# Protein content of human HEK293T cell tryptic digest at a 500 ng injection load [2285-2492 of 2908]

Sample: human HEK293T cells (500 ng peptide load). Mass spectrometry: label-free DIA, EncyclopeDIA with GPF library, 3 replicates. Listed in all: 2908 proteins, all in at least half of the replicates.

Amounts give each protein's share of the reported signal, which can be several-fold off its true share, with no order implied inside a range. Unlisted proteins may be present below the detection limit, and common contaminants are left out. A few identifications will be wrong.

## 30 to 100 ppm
Gene name	Accession	Protein name
BUB1	O43683	Mitotic checkpoint serine/threonine-protein kinase BUB1
EIF2B5	Q13144	Translation initiation factor eIF2B subunit epsilon
RDH14	Q9HBH5	Retinol dehydrogenase 14
SLMAP	Q14BN4	Sarcolemmal membrane-associated protein
WDR74	Q6RFH5	WD repeat-containing protein 74

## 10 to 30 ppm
Gene name	Accession	Protein
ABI1	Q8IZP0	Abl interactor 1
ABRAXAS2	Q15018	BRISC complex subunit Abraxas 2
ACAA1	P09110	3-ketoacyl-CoA thiolase, peroxisomal
AGFG1	P52594	Arf-GAP domain and FG repeat-containing protein 1
AGTPBP1	Q9UPW5	Cytosolic carboxypeptidase 1
ANKRD17	O75179	Ankyrin repeat domain-containing protein 17
ANKZF1	Q9H8Y5	tRNA endonuclease ANKZF1
ANO10	Q9NW15	Anoctamin-10
ANXA7	P20073	Annexin A7
APOE	P02649	Apolipoprotein E
ARFGEF1	Q9Y6D6	Brefeldin A-inhibited guanine nucleotide-exchange protein 1
ARID4B	Q4LE39	AT-rich interactive domain-containing protein 4B
ARL10	Q8N8L6	ADP-ribosylation factor-like protein 10
ASL	P04424	Argininosuccinate lyase
ASMTL	O95671	Probable bifunctional dTTP/UTP pyrophosphatase/methyltransferase protein
ATG2A	Q2TAZ0	Autophagy-related protein 2 homolog A
ATP5PB	P24539	ATP synthase peripheral stalk subunit b, mitochondrial
AURKA	O14965	Aurora kinase A
AVEN	Q9NQS1	Cell death regulator Aven
BABAM2	Q9NXR7	BRISC and BRCA1-A complex member 2
BAIAP2	Q9UQB8	BAR/IMD domain-containing adapter protein 2
BCAM	P50895	Basal cell adhesion molecule
BCOR	Q6W2J9	BCL-6 corepressor
BPGM	P07738	Bisphosphoglycerate mutase
BRAP	Q7Z569	BRCA1-associated protein
BRIP1	Q9BX63	Fanconi anemia group J protein
CACTIN	Q8WUQ7	Splicing factor Cactin
CAPRIN1	Q14444	Caprin-1
CCDC137	Q6PK04	Coiled-coil domain-containing protein 137
CCDC25	Q86WR0	Coiled-coil domain-containing protein 25
CCNT2	O60583	Cyclin-T2
CDCA3	Q99618	Cell division cycle-associated protein 3
CDK5RAP2	Q96SN8	CDK5 regulatory subunit-associated protein 2
CDKAL1	Q5VV42	Threonylcarbamoyladenosine tRNA methylthiotransferase
CEP43	O95684	Centrosomal protein 43
CEP97	Q8IW35	Centrosomal protein of 97 kDa
CGN	Q9P2M7	Cingulin
CHD2	O14647	Chromodomain-helicase-DNA-binding protein 2
CHST14	Q8NCH0	Carbohydrate sulfotransferase 14
CIAO2B	Q9Y3D0	Cytosolic iron-sulfur assembly component 2B
CIT	O14578	Citron Rho-interacting kinase
CLPB	Q9H078	Mitochondrial disaggregase
COG4	Q9H9E3	Conserved oligomeric Golgi complex subunit 4
COMMD3	Q9UBI1	COMM domain-containing protein 3
COX15	Q7KZN9	Heme A synthase COX15
CSPG4	Q6UVK1	Chondroitin sulfate proteoglycan 4
CTU2	Q2VPK5	Cytoplasmic tRNA 2-thiolation protein 2
CUSTOS	Q96C57	Protein CUSTOS
CWF19L1	Q69YN2	CWF19-like protein 1
DGKH	Q86XP1	Diacylglycerol kinase eta
DHX29	Q7Z478	ATP-dependent RNA helicase DHX29
DIP2B	Q9P265	Disco-interacting protein 2 homolog B
DLG3	Q92796	Disks large homolog 3
DNAJB4	Q9UDY4	DnaJ homolog subfamily B member 4
DNAJC11	Q9NVH1	DnaJ homolog subfamily C member 11
DTL	Q9NZJ0	Denticleless protein homolog
DYNC2H1	Q8NCM8	Cytoplasmic dynein 2 heavy chain 1
ECT2	Q9H8V3	Protein ECT2
EEF1A2	Q05639	Elongation factor 1-alpha 2
EME1	Q96AY2	Structure-specific endonuclease subunit EME1
ENPP1	P22413	Ectonucleotide pyrophosphatase/phosphodiesterase family member 1
ESF1	Q9H501	ESF1 homolog
ESPL1	Q14674	Separin
ESPNL	Q6ZVH7	Espin-like protein
EXOC5	O00471	Exocyst complex component 5
EXOSC7	Q15024	Exosome complex component RRP42
FAM241B	Q96D05	Protein FAM241B
FBXL18	Q96ME1	F-box/LRR-repeat protein 18
FBXO22	Q8NEZ5	F-box only protein 22
FOXK1	P85037	Forkhead box protein K1
FOXRED1	Q96CU9	FAD-dependent oxidoreductase domain-containing protein 1
FRA10AC1	Q70Z53	Protein FRA10AC1
FTO	Q9C0B1	Alpha-ketoglutarate-dependent dioxygenase FTO
GALNT1	Q10472	Polypeptide N-acetylgalactosaminyltransferase 1
GATA4	P43694	Transcription factor GATA-4
GCAT	O75600	2-amino-3-ketobutyrate coenzyme A ligase, mitochondrial
GCLM	P48507	Glutamate--cysteine ligase regulatory subunit
GDPD1	Q8N9F7	Lysophospholipase D GDPD1
GEMIN2	O14893	Gem-associated protein 2
GFER	P55789	FAD-linked sulfhydryl oxidase ALR
GFUS	Q13630	GDP-L-fucose synthase
GLG1	Q92896	Golgi apparatus protein 1
GRB10	Q13322	Growth factor receptor-bound protein 10
GTPBP4	Q9BZE4	GTP-binding protein 4
HAUS8	Q9BT25	HAUS augmin-like complex subunit 8
HDDC3	Q8N4P3	Guanosine-3',5'-bis(diphosphate) 3'-pyrophosphohydrolase MESH1
HEATR5B	Q9P2D3	HEAT repeat-containing protein 5B
HINT3	Q9NQE9	Adenosine 5'-monophosphoramidase HINT3
HLA-A	P04439	HLA class I histocompatibility antigen, A alpha chain
HOMER1	Q86YM7	Homer protein homolog 1
IFT81	Q8WYA0	Intraflagellar transport protein 81 homolog
INTS10	Q9NVR2	Integrator complex subunit 10
INTS11	Q5TA45	Integrator complex subunit 11
IQGAP3	Q86VI3	Ras GTPase-activating-like protein IQGAP3
ITPR3	Q14573	Inositol 1,4,5-trisphosphate-gated calcium channel ITPR3
KATNA1	O75449	Katanin p60 ATPase-containing subunit A1
KCTD3	Q9Y597	BTB/POZ domain-containing protein KCTD3
KDM6A	O15550	Lysine-specific demethylase 6A
KIF20A	O95235	Kinesin-like protein KIF20A
KMT2D	O14686	Histone-lysine N-methyltransferase 2D
KNTC1	P50748	Kinetochore-associated protein 1
LARP1	Q6PKG0	La-related protein 1
LCLAT1	Q6UWP7	Lysocardiolipin acyltransferase 1
LGALSL	Q3ZCW2	Galectin-related protein
LPCAT2	Q7L5N7	Lysophosphatidylcholine acyltransferase 2
LYAR	Q9NX58	Cell growth-regulating nucleolar protein
MAN1B1	Q9UKM7	Endoplasmic reticulum mannosyl-oligosaccharide 1,2-alpha-mannosidase
MARK1	Q9P0L2	Serine/threonine-protein kinase MARK1
MBD2	Q9UBB5	Methyl-CpG-binding domain protein 2
MGA	Q8IWI9	MAX gene-associated protein
MIF4GD	A9UHW6	MIF4G domain-containing protein
MINK1	Q8N4C8	Misshapen-like kinase 1
MIOS	Q9NXC5	GATOR2 complex protein MIOS
MSI1	O43347	RNA-binding protein Musashi homolog 1
MYBL2	P10244	Myb-related protein B
MYO9B	Q13459	Unconventional myosin-IXb
NCK1	P16333	SH2/SH3 adapter protein NCK1
NCOA5	Q9HCD5	Nuclear receptor coactivator 5
NCOA6	Q14686	Nuclear receptor coactivator 6
NDUFAB1	O14561	Acyl carrier protein, mitochondrial
NECTIN2	Q92692	Nectin-2
NT5DC3	Q86UY8	5'-nucleotidase domain-containing protein 3
NUCB1	Q02818	Nucleobindin-1
NUDT9	Q9BW91	ADP-ribose pyrophosphatase, mitochondrial
OBI1	Q5W0B1	ORC ubiquitin ligase 1
OGA	O60502	Protein O-GlcNAcase
OGDH	Q02218	2-oxoglutarate dehydrogenase complex component E1
OSBPL9	Q96SU4	Oxysterol-binding protein-related protein 9
P3H1	Q32P28	Prolyl 3-hydroxylase 1
P4HA2	O15460	Prolyl 4-hydroxylase subunit alpha-2
PANK4	Q9NVE7	4'-phosphopantetheine phosphatase
PBRM1	Q86U86	Protein polybromo-1
PCYOX1	Q9UHG3	Prenylcysteine oxidase 1
PIK3C3	Q8NEB9	Phosphatidylinositol 3-kinase catalytic subunit type 3
PNN	Q9H307	Pinin
PPIE	Q9UNP9	Peptidyl-prolyl cis-trans isomerase E
PPP1R18	Q6NYC8	Phostensin
PREPL	Q4J6C6	Prolyl endopeptidase-like
PSMD4	P55036	26S proteasome non-ATPase regulatory subunit 4
PWP1	Q13610	Periodic tryptophan protein 1 homolog
RAB14	P61106	Ras-related protein Rab-14
RAB34	Q9BZG1	Ras-related protein Rab-34
RACGAP1	Q9H0H5	Rac GTPase-activating protein 1
RAD54L	Q92698	DNA repair and recombination protein RAD54-like
RANBP6	O60518	Ran-binding protein 6
RBBP6	Q7Z6E9	E3 ubiquitin-protein ligase RBBP6
RBM41	Q96IZ5	RNA-binding protein 41
RCN1	Q15293	Reticulocalbin-1
RCN2	Q14257	Reticulocalbin-2
RNF123	Q5XPI4	E3 ubiquitin-protein ligase RNF123
RNF20	Q5VTR2	E3 ubiquitin-protein ligase BRE1A
RNF214	Q8ND24	RING finger protein 214
ROCK1	Q13464	Rho-associated protein kinase 1
RPAP1	Q9BWH6	RNA polymerase II-associated protein 1
RPS6KA4	O75676	Ribosomal protein S6 kinase alpha-4
RTKN	Q9BST9	Rhotekin
SBNO1	A3KN83	Protein strawberry notch homolog 1
SENP3	Q9H4L4	Sentrin-specific protease 3
SETDB1	Q15047	Histone-lysine N-methyltransferase SETDB1
SMARCA2	P51531	SWI/SNF-related matrix-associated actin-dependent regulator of chromatin subfamily A member 2
SMG1	Q96Q15	Serine/threonine-protein kinase SMG1
SNX3	O60493	Sorting nexin-3
SNX8	Q9Y5X2	Sorting nexin-8
SPAG5	Q96R06	Sperm-associated antigen 5
SPECC1L	Q69YQ0	Cytospin-A
SRBD1	Q8N5C6	S1 RNA-binding domain-containing protein 1
SREK1	Q8WXA9	Splicing regulatory glutamine/lysine-rich protein 1
SRR	Q9GZT4	Serine racemase
STAT3	P40763	Signal transducer and activator of transcription 3
STK24	Q9Y6E0	Serine/threonine-protein kinase 24
STK4	Q13043	Serine/threonine-protein kinase 4
STRN3	Q13033	Striatin-3
TARBP1	Q13395	tRNA (guanosine(18)-2'-O)-methyltransferase TARBP1
TATDN1	Q6P1N9	Deoxyribonuclease TATDN1
TBC1D4	O60343	TBC1 domain family member 4
TCEAL1	Q15170	Transcription elongation factor A protein-like 1
TCF20	Q9UGU0	Transcription factor 20
TFDP1	Q14186	Transcription factor Dp-1
THOC2	Q8NI27	THO complex subunit 2
THUMPD1	Q9NXG2	THUMP domain-containing protein 1
TNPO3	Q9Y5L0	Transportin-3
TOR1A	O14656	Torsin-1A
TRIM27	P14373	Zinc finger protein RFP
TRIM9	Q9C026	E3 ubiquitin-protein ligase TRIM9
TTC1	Q99614	Tetratricopeptide repeat protein 1
TTC5	Q8N0Z6	Tetratricopeptide repeat protein 5
TTF1	Q15361	Transcription termination factor 1
TTI1	O43156	TELO2-interacting protein 1 homolog
TUBGCP4	Q9UGJ1	Gamma-tubulin complex component 4
TUT4	Q5TAX3	Terminal uridylyltransferase 4
TXNDC9	O14530	Thioredoxin domain-containing protein 9
TYSND1	Q2T9J0	Peroxisomal leader peptide-processing protease
UBE3D	Q7Z6J8	E3 ubiquitin-protein ligase E3D
UBE4B	O95155	Ubiquitin conjugation factor E4 B
UBXN7	O94888	UBX domain-containing protein 7
UGP2	Q16851	UTP--glucose-1-phosphate uridylyltransferase
USP28	Q96RU2	Ubiquitin carboxyl-terminal hydrolase 28
VPS51	Q9UID3	Vacuolar protein sorting-associated protein 51 homolog
WDR55	Q9H6Y2	WD repeat-containing protein 55
WDR81	Q562E7	WD repeat-containing protein 81
WFS1	O76024	Wolframin
ZMYM2	Q9UBW7	Zinc finger MYM-type protein 2
ZNF687	Q8N1G0	Zinc finger protein 687